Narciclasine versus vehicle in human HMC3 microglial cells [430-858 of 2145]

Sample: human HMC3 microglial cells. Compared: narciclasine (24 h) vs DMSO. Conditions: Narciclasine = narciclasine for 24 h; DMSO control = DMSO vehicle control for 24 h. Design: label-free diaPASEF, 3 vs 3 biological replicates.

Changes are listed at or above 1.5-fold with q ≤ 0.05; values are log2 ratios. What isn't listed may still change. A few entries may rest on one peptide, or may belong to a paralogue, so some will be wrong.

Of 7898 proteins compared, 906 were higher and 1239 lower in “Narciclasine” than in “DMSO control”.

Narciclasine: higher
DERL2: +0.9, 3/3 agree; FLAD1: +0.9, 3/3 agree; SPATA33: +0.9, 3/3 agree; FAM174A: +0.9, 3/3 agree; CT45A8/CT45A9/CT45A2: +0.9, 3/3 agree; LACTB2: +0.9, 3/3 agree; REXO4: +0.9, 3/3 agree; CENPL: +0.9, 3/3 agree; PYCR1: +0.9, 3/3 agree; PUS1: +0.9, 3/3 agree; SIRT5: +0.9, 3/3 agree; CEBPG: +0.9, 3/3 agree; TREX1: +0.9, 3/3 agree; FOSL1: +0.9, 3/3 agree; MTFMT: +0.9, 3/3 agree; ETFB: +0.9, 3/3 agree; FDX2: +0.9, 3/3 agree; RNF6: +0.9, 3/3 agree; HSD17B10: +0.9, 3/3 agree; ZBTB2: +0.9, 3/3 agree.
DPP7: +0.9, 3/3 agree; BOLA3: +0.9, 3/3 agree; MCFD2: +0.9, 3/3 agree; COX7A2: +0.9, 3/3 agree; SMURF1: +0.9, 3/3 agree; OPA3: +0.9, 3/3 agree; DIABLO: +0.9, 3/3 agree; PUSL1: +0.9, 3/3 agree; SLC25A19: +0.9, 3/3 agree; ZCCHC7: +0.9, 3/3 agree; CGRRF1: +0.9, 3/3 agree; GLUD1: +0.9, 3/3 agree; MYBL1: +0.9, 3/3 agree; AK3: +0.9, 3/3 agree; FXN: +0.9, 3/3 agree; SUV39H2: +0.9, 3/3 agree; CDC42SE1: +0.9, 3/3 agree; OVCA2: +0.9, 3/3 agree; BEND3: +0.9, 3/3 agree; AK4: +0.9, 3/3 agree.
TMEM186: +0.9, 3/3 agree; IDH2: +0.9, 3/3 agree; RAB21: +0.9, 3/3 agree; NUDT19: +0.9, 3/3 agree; CLK1/CLK4: +0.9, 3/3 agree; UPF3B: +0.9, 3/3 agree; SYPL1: +0.9, 3/3 agree; SIGMAR1: +0.9, 3/3 agree; SNU13: +0.9, 3/3 agree; MMAB: +0.9, 3/3 agree; DDX50/DDX21: +0.9, 3/3 agree; GUF1: +0.9, 3/3 agree; TIMM10B: +0.9, 3/3 agree; NETO2: +0.9, 3/3 agree; CLPP: +0.9, 3/3 agree; GTPBP10: +0.9, 3/3 agree; PALS2: +0.9, 3/3 agree; FAM136A: +0.9, 3/3 agree; SLC35F6: +0.9, 3/3 agree; MECR: +0.9, 3/3 agree.
MRPS15: +0.9, 3/3 agree; TFB2M: +0.9, 3/3 agree; CREB5: +0.9, 3/3 agree; AFG3L2: +0.9, 3/3 agree; IDH3A: +0.9, 3/3 agree; ME2: +0.9, 3/3 agree; AGPAT2: +0.9, 3/3 agree; WDR35: +0.9, 3/3 agree; ANKRD40: +0.9, 3/3 agree; RMDN3: +0.9, 3/3 agree; MRPL58: +0.9, 3/3 agree; MTRF1L: +0.9, 3/3 agree; NIPSNAP2: +0.9, 3/3 agree; ZRSR2: +0.9, 3/3 agree; RAB33B: +0.9, 3/3 agree; ACAA2: +0.9, 3/3 agree; MRPS12: +0.9, 3/3 agree; BNC1: +0.9, 3/3 agree; TOMM22: +0.9, 3/3 agree; NOC3L: +0.9, 3/3 agree.
CINP: +0.9, 3/3 agree; MRPS18B: +0.9, 3/3 agree; GSTK1: +0.9, 3/3 agree; NUDT8: +0.9, 3/3 agree; DNTTIP2: +0.9, 3/3 agree; ZNF280C: +0.9, 3/3 agree; VAMP2/VAMP3: +0.9, 3/3 agree; PPA2: +0.9, 3/3 agree; TMX3: +0.9, 3/3 agree; ZNF592: +0.9, 3/3 agree; SENP1: +0.9, 3/3 agree; OXNAD1: +0.9, 3/3 agree; TOMM6: +0.9, 3/3 agree; FAM210A: +0.9, 3/3 agree; CREB1/ATF1: +0.9, 3/3 agree; MRPL27: +0.9, 3/3 agree; DHRS7B: +0.9, 3/3 agree; NDUFS4: +0.9, 3/3 agree; UQCRB: +0.9, 3/3 agree; GOT2: +0.9, 3/3 agree.
MSRA: +0.9, 3/3 agree; ZNF385A: +0.9, 3/3 agree; NT5C: +0.9, 3/3 agree; NSA2: +0.9, 3/3 agree; SNRPF: +0.9, 3/3 agree; MRPS35: +0.9, 3/3 agree; RRP36: +0.9, 3/3 agree; PDF: +0.9, 3/3 agree; MRPL11: +0.9, 3/3 agree; CARS2: +0.9, 3/3 agree; ZNF35: +0.9, 3/3 agree; GORAB: +0.8, 3/3 agree; DHX33: +0.8, 3/3 agree; NARS2: +0.8, 3/3 agree; MCAT: +0.8, 3/3 agree; RAB6A/RAB6B: +0.8, 3/3 agree; NADK2: +0.8, 3/3 agree; SEMA3C: +0.8, 3/3 agree; MRPS18C: +0.8, 3/3 agree; AGK: +0.8, 3/3 agree.
ALDH1B1: +0.8, 3/3 agree; ACOT1: +0.8, 3/3 agree; MXRA7: +0.8, 3/3 agree; RAB27A: +0.8, 3/3 agree; PARS2: +0.8, 3/3 agree; COA7: +0.8, 3/3 agree; ISCA2: +0.8, 3/3 agree; MRTO4: +0.8, 3/3 agree; UQCRFS1: +0.8, 3/3 agree; NUFIP1: +0.8, 3/3 agree; CDC7: +0.8, 3/3 agree; BAG2: +0.8, 3/3 agree; UQCC4: +0.8, 3/3 agree; UBP1: +0.8, 3/3 agree; HSD17B8: +0.8, 3/3 agree; PRDX5: +0.8, 3/3 agree; IARS2: +0.8, 3/3 agree; PEX16: +0.8, 3/3 agree; GUK1: +0.8, 3/3 agree; RBFA: +0.8, 3/3 agree.
PNPT1: +0.8, 3/3 agree; SUCLG2: +0.8, 3/3 agree; HASPIN: +0.8, 3/3 agree; NOP10: +0.8, 3/3 agree; LRIT3: +0.8, 3/3 agree; KHDRBS3/KHDRBS1: +0.8, 3/3 agree; DDX56: +0.8, 3/3 agree; TEX264: +0.8, 3/3 agree; CMC4: +0.8, 3/3 agree; EOLA1/EOLA2: +0.8, 3/3 agree; IBA57: +0.8, 3/3 agree; HDHD5: +0.8, 3/3 agree; NEB: +0.8, 2/2 agree; CYCS: +0.8, 3/3 agree; ESCO2: +0.8, 3/3 agree; ADPRS: +0.8, 3/3 agree; CNST: +0.8, 3/3 agree; AASS: +0.8, 3/3 agree; TIMM8A: +0.8, 3/3 agree; JAKMIP3: +0.8, 2/2 agree.
MRPS26: +0.8, 3/3 agree; RAP2A/RAP2B/RAP2C: +0.8, 3/3 agree; GFER: +0.8, 3/3 agree; MGME1: +0.8, 3/3 agree; FH: +0.8, 3/3 agree; AFG2A: +0.8, 3/3 agree; MRPS16: +0.8, 3/3 agree; PPTC7: +0.8, 3/3 agree; C2orf69: +0.8, 3/3 agree; TUFM: +0.8, 3/3 agree; TIMM44: +0.8, 3/3 agree; STX18: +0.8, 3/3 agree; NECTIN3: +0.8, 3/3 agree; RRP1: +0.8, 3/3 agree; ACSF3: +0.8, 3/3 agree; CHCHD1: +0.8, 3/3 agree; ABHD10: +0.8, 3/3 agree; NOP16: +0.8, 3/3 agree; WDR89: +0.8, 3/3 agree; URB2: +0.8, 3/3 agree.
MRPL46: +0.8, 3/3 agree; MRPL30: +0.8, 3/3 agree; LEMD2: +0.8, 3/3 agree; AKAP5: +0.8, 3/3 agree; NPTX1: +0.8, 3/3 agree; SAFB: +0.8, 3/3 agree; NDUFAF2: +0.8, 3/3 agree; LCOR: +0.8, 3/3 agree; LIAS: +0.8, 3/3 agree; PUM3: +0.8, 3/3 agree; NUP35: +0.8, 3/3 agree; SIRPB1/SIRPA: +0.8, 3/3 agree; RAP1A: +0.8, 3/3 agree; KIF18B/KIF18A: +0.8, 3/3 agree; CISD2: +0.8, 3/3 agree; BCL2L13: +0.8, 3/3 agree; MRPL32: +0.8, 3/3 agree; TMEM11: +0.8, 3/3 agree; MRPS25: +0.8, 3/3 agree; AFG2B: +0.8, 3/3 agree.
DLST: +0.8, 3/3 agree; TUSC3: +0.8, 3/3 agree; MRPS7: +0.8, 3/3 agree; GNB1/GNB2/GNB4: +0.8, 3/3 agree; DTYMK: +0.8, 3/3 agree; MPDU1: +0.8, 3/3 agree; OSBPL3: +0.8, 3/3 agree; SPCS3: +0.8, 3/3 agree; SAFB2: +0.8, 3/3 agree; CDC6: +0.8, 3/3 agree; NOL8: +0.8, 3/3 agree; ZNF326: +0.8, 3/3 agree; POMGNT2: +0.8, 3/3 agree; SP4: +0.8, 3/3 agree; ATP5ME: +0.8, 3/3 agree.

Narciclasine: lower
FBRS: -1.4, 2/2 agree; IRS1: -1.4, 3/3 agree; NUF2: -1.4, 3/3 agree; NCAPD3: -1.4, 3/3 agree; FOXO3: -1.4, 3/3 agree; ZHX3: -1.4, 3/3 agree; MTBP: -1.4, 3/3 agree; BMPR2: -1.4, 3/3 agree; RNF40/RNF20: -1.4, 3/3 agree; DNAL1: -1.4, 2/2 agree; GPATCH2L: -1.4, 3/3 agree; FAM199X: -1.4, 2/2 agree; DNAJC21: -1.4, 3/3 agree; FUOM: -1.3, 3/3 agree; FEZ2: -1.3, 3/3 agree; NCOA3: -1.3, 3/3 agree; SGCE: -1.3, 3/3 agree; CHD8: -1.3, 3/3 agree; KCTD9: -1.3, 3/3 agree; STXBP4: -1.3, 2/2 agree; APLP2: -1.3, 3/3 agree; PJA1: -1.3, 3/3 agree; TMBIM6: -1.3, 3/3 agree; BTF3L4: -1.3, 3/3 agree; IFT172: -1.3, 2/2 agree; BDH2: -1.3, 3/3 agree; FGFR1: -1.3, 3/3 agree; NCOR2: -1.3, 3/3 agree; BLOC1S6: -1.3, 3/3 agree; KDM5C: -1.3, 3/3 agree.
CIT: -1.3, 3/3 agree; REXO1: -1.3, 3/3 agree; ELP6: -1.3, 3/3 agree; FOXK1: -1.3, 3/3 agree; IFT46: -1.3, 3/3 agree; ATF7: -1.3, 3/3 agree; DSP: -1.3, 3/3 agree; SDCBP: -1.3, 3/3 agree; PCBP4: -1.3, 3/3 agree; PEF1: -1.3, 3/3 agree; BNIP3L: -1.3, 3/3 agree; EIF2B4: -1.3, 3/3 agree; FOXP4: -1.3, 3/3 agree; FAT4: -1.3, 3/3 agree; MED13L: -1.3, 3/3 agree; MED12: -1.3, 3/3 agree; ASF1B: -1.3, 3/3 agree; KCNH2: -1.3, 3/3 agree; RIOK1: -1.3, 3/3 agree; INHBB: -1.3, 3/3 agree; HDAC7: -1.3, 3/3 agree; GPN3: -1.3, 3/3 agree; EHD2: -1.3, 3/3 agree; FLYWCH1/FLYWCH2: -1.3, 3/3 agree; TLE5: -1.3, 3/3 agree; RRBP1: -1.3, 3/3 agree; ANKMY2: -1.3, 2/2 agree; ECD: -1.3, 3/3 agree; ELF1: -1.3, 3/3 agree; CCDC85C: -1.3, 3/3 agree.
ABCA1: -1.3, 3/3 agree; WBP2: -1.3, 3/3 agree; MRGPRF: -1.2, 3/3 agree; SMYD2: -1.2, 3/3 agree; RALGAPB: -1.2, 3/3 agree; UBASH3A: -1.2, 3/3 agree; DCPS: -1.2, 3/3 agree; SHKBP1: -1.2, 2/2 agree; GPC1: -1.2, 3/3 agree; NIN/RRBP1: -1.2, 3/3 agree; SECISBP2L: -1.2, 3/3 agree; CSNK1E: -1.2, 3/3 agree; USP11: -1.2, 3/3 agree; SUPT3H: -1.2, 3/3 agree; CALCOCO1: -1.2, 3/3 agree; PAPOLA: -1.2, 3/3 agree; SYDE1: -1.2, 3/3 agree; PODXL2: -1.2, 3/3 agree; HROB: -1.2, 3/3 agree; DTX3L: -1.2, 3/3 agree; OCM2/OCM: -1.2, 2/2 agree; FAM168A: -1.2, 3/3 agree; RUNDC1: -1.2, 3/3 agree; CEP55: -1.2, 3/3 agree; AAR2: -1.2, 3/3 agree; RBM23: -1.2, 3/3 agree; THBS3: -1.2, 3/3 agree; NCAPG2: -1.2, 3/3 agree; NR1H3: -1.2, 3/3 agree; SPAST: -1.2, 3/3 agree.
SAAL1: -1.2, 3/3 agree; COL6A2: -1.2, 3/3 agree; DCAF1: -1.2, 3/3 agree; NAA38: -1.2, 3/3 agree; TTYH3: -1.2, 3/3 agree; MAP1A: -1.2, 3/3 agree; SCAND1: -1.2, 2/2 agree; AMFR: -1.2, 3/3 agree; LARP6: -1.2, 3/3 agree; ZNF706: -1.2, 3/3 agree; BAG6: -1.2, 3/3 agree; ANKRD17: -1.2, 3/3 agree; TP53INP2: -1.2, 3/3 agree; ATM: -1.2, 3/3 agree; KIF4A: -1.2, 3/3 agree; TECPR1: -1.2, 3/3 agree; NDC80: -1.2, 3/3 agree; DHX40: -1.2, 3/3 agree; ABHD4: -1.2, 3/3 agree; CUEDC1: -1.2, 3/3 agree; LZTS2: -1.2, 3/3 agree; BRAT1: -1.2, 3/3 agree; TM7SF3: -1.2, 3/3 agree; GSE1: -1.2, 3/3 agree; DLG5: -1.2, 3/3 agree; MED9: -1.2, 3/3 agree; CCDC14: -1.2, 3/3 agree; LRP10: -1.2, 3/3 agree; MICAL1: -1.2, 3/3 agree; POLD3: -1.2, 3/3 agree.
ANKRD52: -1.2, 3/3 agree; DYNLRB1: -1.2, 3/3 agree; FBN2: -1.2, 3/3 agree; FTO: -1.2, 3/3 agree; CCBE1: -1.2, 3/3 agree; NTAQ1: -1.2, 3/3 agree; CDC45: -1.2, 3/3 agree; DNER: -1.2, 2/2 agree; IRF9: -1.2, 3/3 agree; HPS5: -1.1, 3/3 agree; PPP4C: -1.1, 3/3 agree; MED15: -1.1, 3/3 agree; UBL7: -1.1, 3/3 agree; ENG: -1.1, 3/3 agree; CLGN/CANX: -1.1, 3/3 agree; JMJD1C: -1.1, 3/3 agree; ASRGL1: -1.1, 3/3 agree; RB1: -1.1, 3/3 agree; UBXN7: -1.1, 3/3 agree; MTR: -1.1, 3/3 agree; CDK7: -1.1, 3/3 agree; NUDT14: -1.1, 3/3 agree; FAM117B: -1.1, 3/3 agree; RAD51: -1.1, 3/3 agree; YTHDC2: -1.1, 3/3 agree; ITGA11: -1.1, 3/3 agree; TYMS: -1.1, 3/3 agree; DNAJA1: -1.1, 3/3 agree; CHMP1B: -1.1, 3/3 agree; MT1E: -1.1, 3/3 agree.
HDLBP: -1.1, 3/3 agree; UBE2T: -1.1, 3/3 agree; C6orf136: -1.1, 3/3 agree; AXIN1: -1.1, 3/3 agree; BAG3: -1.1, 3/3 agree; NCAPH2: -1.1, 3/3 agree; SPAG7: -1.1, 3/3 agree; FSTL3: -1.1, 3/3 agree; SMARCAD1: -1.1, 3/3 agree; IPO8: -1.1, 3/3 agree; FBXO11: -1.1, 3/3 agree; THBS2: -1.1, 3/3 agree; FZD6: -1.1, 3/3 agree; CELSR2: -1.1, 3/3 agree; SPICE1: -1.1, 3/3 agree; PPDPF: -1.1, 3/3 agree; IL6ST: -1.1, 3/3 agree; PRR3: -1.1, 3/3 agree; POLA1: -1.1, 3/3 agree; TMEM248: -1.1, 2/2 agree; DNAJB5: -1.1, 3/3 agree; IGF2: -1.1, 3/3 agree; LTBP4: -1.1, 3/3 agree; URI1: -1.1, 3/3 agree; ANP32B: -1.1, 3/3 agree; HTATSF1: -1.1, 3/3 agree; GMPR: -1.1, 3/3 agree; COL4A1/COL4A5: -1.1, 3/3 agree; GPN1: -1.1, 3/3 agree; CENPF: -1.1, 3/3 agree.
SZRD1: -1.1, 3/3 agree; FOCAD: -1.1, 3/3 agree; HLTF: -1.1, 3/3 agree; TNS3: -1.1, 3/3 agree; PFDN1: -1.1, 3/3 agree; CLK2: -1.1, 3/3 agree; LIMS2: -1.1, 3/3 agree; LRP4: -1.1, 3/3 agree; CREBBP: -1.1, 3/3 agree; KIF14: -1.1, 3/3 agree; ANLN: -1.1, 3/3 agree; STAT2: -1.1, 3/3 agree; MAGED2: -1.1, 3/3 agree; BTF3: -1.1, 3/3 agree; FKBP3: -1.1, 3/3 agree; C1QL4: -1.1, 3/3 agree; BBX: -1.1, 3/3 agree; HAT1: -1.1, 3/3 agree; PLAT: -1.1, 3/3 agree; KIF24: -1.1, 3/3 agree; ANGEL1: -1.1, 3/3 agree; AMBRA1: -1.1, 3/3 agree; ANXA11: -1.1, 3/3 agree; UEVLD: -1.1, 3/3 agree; CTSL: -1.1, 3/3 agree; MED24: -1.1, 3/3 agree; SQLE: -1.1, 3/3 agree; COMMD9: -1.1, 3/3 agree; RAD17: -1.1, 3/3 agree; ACACB/ACACA: -1.1, 3/3 agree.
MCM8: -1.1, 3/3 agree; OSMR: -1.1, 3/3 agree; DNM1/DNM3: -1.1, 3/3 agree; KDM3B: -1.1, 3/3 agree.